# Gasterosteus aculeatus G3PK17 (Antithrombin-III)

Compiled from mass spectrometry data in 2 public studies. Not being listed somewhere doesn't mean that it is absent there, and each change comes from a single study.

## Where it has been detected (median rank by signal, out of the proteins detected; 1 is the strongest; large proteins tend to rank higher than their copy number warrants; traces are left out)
body cavity fluid (Gasterosteus aculeatus with Schistocephalus solidus) — #40 of 180 (1 study)
gill — #250 of 1200 (1 study)
body cavity fluid — #110 of 150 (1 study)